# Proteome of activated mouse splenic and lymph node CD8+ T cells (NaCl control) (rows 1–208 of 7921)

CD8+ T cells were purified from mouse spleen and lymph nodes and activated in culture with anti-CD3 and anti-CD28 antibodies plus IL-2. These are the control cultures, given sodium chloride in place of the short-chain hydroxy acid D-α-hydroxybutyrate. Activated CD8+ T cells proliferate rapidly and rely heavily on glycolysis.

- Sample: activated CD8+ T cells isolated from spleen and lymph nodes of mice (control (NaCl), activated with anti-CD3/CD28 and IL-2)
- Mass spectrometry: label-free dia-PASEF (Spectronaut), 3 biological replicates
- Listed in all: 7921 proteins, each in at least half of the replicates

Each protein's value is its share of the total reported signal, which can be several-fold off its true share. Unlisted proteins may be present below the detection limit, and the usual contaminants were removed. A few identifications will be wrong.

H4c1 (Histone H4): 0.83%; Hsp90ab1 (Heat shock protein HSP 90-beta): 0.76%; Ncl (Nucleolin): 0.65%; Gapdh (Glyceraldehyde-3-phosphate dehydrogenase): 0.61%; Actb (Actin, cytoplasmic 1): 0.57%; Tuba1b (Tubulin alpha-1B chain): 0.5%; Rps18 (Small ribosomal subunit protein uS13): 0.47%; Rps27a (Ubiquitin-ribosomal protein eS31 fusion protein): 0.45%; Rplp0 (Large ribosomal subunit protein uL10): 0.41%; Hnrnpa2b1 (Heterogeneous nuclear ribonucleoproteins A2/B1): 0.4%; Eef1a1 (Elongation factor 1-alpha 1): 0.4%; Rpl7 (Large ribosomal subunit protein uL30): 0.38%; Cfl1 (Cofilin-1): 0.38%; Hnrnpa1 (Heterogeneous nuclear ribonucleoprotein A1): 0.37%; Ppia (Peptidyl-prolyl cis-trans isomerase A): 0.37%; Tubb5 (Tubulin beta-5 chain): 0.35%; Hspa8 (Heat shock cognate 71 kDa protein): 0.34%.
Eif4a1 (Eukaryotic initiation factor 4A-I): 0.34%; Eef2 (Elongation factor 2): 0.32%; Pgam1 (Phosphoglycerate mutase 1): 0.31%; Eef1d (Elongation factor 1-delta): 0.31%; Pa2g4 (Proliferation-associated protein 2G4): 0.31%; Hnrnpk (Heterogeneous nuclear ribonucleoprotein K): 0.3%; Eno1 (Alpha-enolase): 0.3%; Rpl18 (Large ribosomal subunit protein eL18): 0.29%; Hspd1 (60 kDa heat shock protein, mitochondrial): 0.29%; Pgk1 (Phosphoglycerate kinase 1): 0.29%; Rps14 (Small ribosomal subunit protein uS11): 0.29%; Pkm (Pyruvate kinase PKM): 0.28%; H2bc7 (Histone H2B type 1-F/J/L): 0.28%; Lcp1 (Plastin-2): 0.27%; Pcbp1 (Poly(rC)-binding protein 1): 0.27%; Rps8 (Small ribosomal subunit protein eS8): 0.27%; Rpl14 (Large ribosomal subunit protein eL14): 0.27%.
Rpl7a (Large ribosomal subunit protein eL8): 0.27%; Aldoa (Fructose-bisphosphate aldolase A): 0.26%; Hnrnph1 (Heterogeneous nuclear ribonucleoprotein H): 0.26%; Rplp2 (Large ribosomal subunit protein P2): 0.26%; Pcbp2 (Poly(rC)-binding protein 2): 0.25%; Ybx1 (Y-box-binding protein 1): 0.25%; Eef1g (Elongation factor 1-gamma): 0.24%; Rpl12 (Large ribosomal subunit protein uL11): 0.24%; Hsp90aa1 (Heat shock protein HSP 90-alpha): 0.24%; Ywhae (14-3-3 protein epsilon): 0.24%; Hnrnpab (Heterogeneous nuclear ribonucleoprotein A/B): 0.24%; Ran (GTP-binding nuclear protein Ran): 0.24%; Ldha (L-lactate dehydrogenase A chain): 0.24%; Hspa9 (Stress-70 protein, mitochondrial): 0.24%; Set (Protein SET): 0.23%; Pfn1 (Profilin-1): 0.23%; Nap1l1 (Nucleosome assembly protein 1-like 1): 0.23%.
Coro1a (Coronin-1A): 0.23%; Txn (Thioredoxin): 0.23%; Rps3 (Small ribosomal subunit protein uS3): 0.23%; Rpl6 (Large ribosomal subunit protein eL6): 0.22%; Rps9 (Small ribosomal subunit protein uS4): 0.22%; Eno3 (Beta-enolase): 0.22%; Rpl4 (Large ribosomal subunit protein uL4): 0.22%; Rpl13 (Large ribosomal subunit protein eL13): 0.22%; Tubb4b (Tubulin beta-4B chain): 0.22%; Rps13 (Small ribosomal subunit protein uS15): 0.22%; Mybbp1a (Myb-binding protein 1A): 0.22%; Atp5f1a (ATP synthase F(1) complex subunit alpha, mitochondrial): 0.21%; Tagln2 (Transgelin-2): 0.21%; Cct4 (T-complex protein 1 subunit delta): 0.21%; Ywhaz (14-3-3 protein zeta/delta): 0.21%; Hnrnpu (Heterogeneous nuclear ribonucleoprotein U): 0.21%; Rpl22 (Large ribosomal subunit protein eL22): 0.21%.
Psme1 (Proteasome activator complex subunit 1): 0.21%; Npm1 (Nucleophosmin): 0.2%; H2ac4/H2ac6/H2ac7/… (Histone H2A type 1-B): 0.2%; Phgdh (D-3-phosphoglycerate dehydrogenase): 0.2%; Rpl30 (Large ribosomal subunit protein eL30): 0.2%; Mdh2 (Malate dehydrogenase, mitochondrial): 0.2%; Rpl23a (Large ribosomal subunit protein uL23): 0.2%; Hnrnpc (Heterogeneous nuclear ribonucleoproteins C1/C2): 0.19%; Pcna (Proliferating cell nuclear antigen): 0.19%; H3-5/H3-3a (Histone H3.3C): 0.19%; Rpsa (Small ribosomal subunit protein uS2): 0.18%; Hspa5 (Endoplasmic reticulum chaperone BiP): 0.18%; Atp5f1b (ATP synthase F(1) complex catalytic subunit beta, mitochondrial): 0.18%; Rps7 (Small ribosomal subunit protein eS7): 0.18%; Rack1 (Small ribosomal subunit protein RACK1): 0.17%; Rpl27 (Large ribosomal subunit protein eL27): 0.17%; Pdia3 (Protein disulfide-isomerase A3): 0.17%.
Tkt (Transketolase): 0.17%; Rpl13a (Large ribosomal subunit protein uL13): 0.17%; Rpl31 (Large ribosomal subunit protein eL31): 0.17%; Cap1 (Adenylyl cyclase-associated protein 1): 0.17%; Tpi1 (Triosephosphate isomerase): 0.17%; Ybx3 (Y-box-binding protein 3): 0.17%; Arhgdib (Rho GDP-dissociation inhibitor 2): 0.17%; Cct6a (Chaperonin containing Tcp1, subunit 6a (Zeta)): 0.17%; Vim (Vimentin): 0.17%; Rps6 (Small ribosomal subunit protein eS6): 0.16%; Tpm3 (Tropomyosin alpha-3 chain): 0.16%; Rps5 (Small ribosomal subunit protein uS7): 0.16%; Vcp (Transitional endoplasmic reticulum ATPase): 0.16%; Rps28 (Small ribosomal subunit protein eS28): 0.16%; Snu13 (NHP2-like protein 1): 0.16%; Psma1 (Proteasome subunit alpha type-1): 0.15%; Rpl3 (Large ribosomal subunit protein uL3): 0.15%.
Mif (Macrophage migration inhibitory factor): 0.15%; Rps12 (Small ribosomal subunit protein eS12): 0.15%; Rpl18a (Large ribosomal subunit protein eL20): 0.15%; Actg1 (Actin, cytoplasmic 2): 0.15%; Ddx5 (Probable ATP-dependent RNA helicase DDX5): 0.15%; H1-5 (Histone H1.5): 0.15%; Arpc4 (Actin-related protein 2/3 complex subunit 4): 0.15%; Gm20390 (Nucleoside diphosphate kinase): 0.15%; Cct3 (T-complex protein 1 subunit gamma): 0.15%; Rpl28 (Large ribosomal subunit protein eL28): 0.15%; Trim28 (Transcription intermediary factor 1-beta): 0.15%; Kpnb1 (Importin subunit beta-1): 0.14%; Rplp1 (Large ribosomal subunit protein P1): 0.14%; Rps19 (Small ribosomal subunit protein eS19): 0.14%; Naca (Nascent polypeptide-associated complex subunit alpha, muscle-specific form): 0.14%; Rpl9 (Large ribosomal subunit protein uL6): 0.14%; Rps24 (Small ribosomal subunit protein eS24): 0.14%.
Rbmx (RNA-binding motif protein, X chromosome): 0.14%; Rps4x (Small ribosomal subunit protein eS4): 0.13%; Rpl15 (Large ribosomal subunit protein eL15): 0.13%; Mdh1 (Malate dehydrogenase, cytoplasmic): 0.13%; Eef1b (Elongation factor 1-beta): 0.13%; Ywhaq (14-3-3 protein theta): 0.13%; Uqcrc2 (Cytochrome b-c1 complex subunit 2, mitochondrial): 0.13%; Rps17 (Small ribosomal subunit protein eS17): 0.13%; Rpl11 (Large ribosomal subunit protein uL5): 0.13%; Rps25 (Small ribosomal subunit protein eS25): 0.13%; Myl6 (Myosin light polypeptide 6): 0.13%; Ddx21 (Nucleolar RNA helicase 2): 0.13%; Ppa1 (Inorganic pyrophosphatase): 0.13%; Arhgdia (Rho GDP-dissociation inhibitor 1): 0.13%; Rps23 (Small ribosomal subunit protein uS12): 0.13%; Npm3 (Nucleoplasmin-3): 0.13%; Rps2 (Small ribosomal subunit protein uS5): 0.12%.
Rpl36 (Large ribosomal subunit protein eL36): 0.12%; Rpl27a (Large ribosomal subunit protein uL15): 0.12%; Srm (Spermidine synthase): 0.12%; Tardbp (TAR DNA-binding protein 43): 0.12%; Shmt2 (Serine hydroxymethyltransferase, mitochondrial): 0.12%; Erh (Enhancer of rudimentary homolog): 0.12%; Anxa6 (Annexin A6): 0.12%; Rpl24 (Large ribosomal subunit protein eL24): 0.12%; Tubb4a (Tubulin beta-4A chain): 0.12%; Srsf1 (Serine/arginine-rich splicing factor 1): 0.12%; Hmgb2 (High mobility group protein B2): 0.12%; Hnrnpa3 (Heterogeneous nuclear ribonucleoprotein A3): 0.12%; Actn4 (Alpha-actinin-4): 0.12%; Stip1 (Stress-induced-phosphoprotein 1): 0.12%; Eif4h (Eukaryotic translation initiation factor 4H): 0.12%; Rsl1d1 (Ribosomal L1 domain-containing protein 1): 0.12%; Psme2 (Proteasome activator complex subunit 2): 0.12%.
Ptbp1 (Polypyrimidine tract-binding protein 1): 0.11%; Hmgb1 (High mobility group protein B1): 0.11%; Tra2b (Transformer-2 protein homolog beta): 0.11%; Gart (Trifunctional purine biosynthetic protein adenosine-3): 0.11%; Calr (Calreticulin): 0.11%; Dut (Deoxyuridine 5'-triphosphate nucleotidohydrolase): 0.11%; Rpl23 (Large ribosomal subunit protein uL14): 0.11%; Nasp (Nuclear autoantigenic sperm protein): 0.11%; Capza1 (F-actin-capping protein subunit alpha): 0.11%; Nme1 (Nucleoside diphosphate kinase A): 0.11%; Cct2 (T-complex protein 1 subunit beta): 0.11%; Hspe1 (10 kDa heat shock protein, mitochondrial): 0.11%; Eif3c (Eukaryotic translation initiation factor 3 subunit C): 0.11%; Nsun2 (RNA cytosine C(5)-methyltransferase NSUN2): 0.11%; Lsm5 (U6 snRNA-associated Sm-like protein LSm5): 0.11%; Ppid (Peptidyl-prolyl cis-trans isomerase D): 0.11%; Pabpc1 (Polyadenylate-binding protein): 0.1%.
Atic (Bifunctional purine biosynthesis protein ATIC): 0.1%; Ptma (Prothymosin alpha): 0.1%; Kpna2 (Importin subunit alpha-1): 0.1%; Eif5a (Eukaryotic translation initiation factor 5A-1): 0.1%; Pdia6 (Protein disulfide-isomerase A6): 0.1%; Psma6 (Proteasome subunit alpha type-6): 0.1%; Ptges3 (Prostaglandin E synthase 3): 0.1%; Taf15 (TAF15 RNA polymerase II, TATA box binding protein (TBP)-associated factor): 0.1%; Nup85 (Nuclear pore complex protein Nup85): 0.1%; Sfpq (Splicing factor, proline- and glutamine-rich): 0.1%; Hnrnpd (Heterogeneous nuclear ribonucleoprotein D0): 0.1%; Snrpf (Small nuclear ribonucleoprotein F): 0.1%; Psat1 (Phosphoserine aminotransferase): 0.1%; Msn (Moesin): 0.1%; Arf3 (ADP-ribosylation factor 3): 0.1%; Cct8 (T-complex protein 1 subunit theta): 0.099%; Mthfd1 (C-1-tetrahydrofolate synthase, cytoplasmic): 0.099%.
St13 (Hsc70-interacting protein): 0.099%; Psmc5 (26S proteasome regulatory subunit 8): 0.099%; Idi1 (Isopentenyl-diphosphate Delta-isomerase 1): 0.098%; Eif1b (Eukaryotic translation initiation factor 1b): 0.098%; Ptprc (Receptor-type tyrosine-protein phosphatase C): 0.098%; Ddx3x (ATP-dependent RNA helicase DDX3X): 0.098%; Clic1 (Chloride intracellular channel protein 1): 0.098%; Cotl1 (Coactosin-like protein): 0.097%; Elavl1 (ELAV-like protein 1): 0.097%; Rpl8 (Large ribosomal subunit protein uL2): 0.097%; Got2 (Aspartate aminotransferase, mitochondrial): 0.097%; Eif2s1 (Eukaryotic translation initiation factor 2 subunit 1): 0.096%; Caprin1 (Caprin-1): 0.096%; Ube2n (Ubiquitin-conjugating enzyme E2 N): 0.095%; Rpl10 (Large ribosomal subunit protein uL16): 0.095%; Ywhab (14-3-3 protein beta/alpha): 0.095%; Rps16 (Small ribosomal subunit protein uS9): 0.095%.
Rps3a (Small ribosomal subunit protein eS1): 0.094%; Nudc (Nuclear migration protein nudC): 0.094%; Srsf3 (Serine/arginine-rich splicing factor 3): 0.094%; Hnrnpdl (Heterogeneous nuclear ribonucleoprotein D-like): 0.094%.

Histones, ribosomal proteins, translation elongation factors and hnRNPs lead the list, as expected for rapidly dividing blasts. Glycolytic enzymes such as Gapdh, Pgk1, Eno1, Pkm, Aldoa and Ldha rank highly, in keeping with the glycolytic metabolism of activated T cells. The leukocyte actin-bundling protein plastin-2 (Lcp1) marks the haematopoietic origin.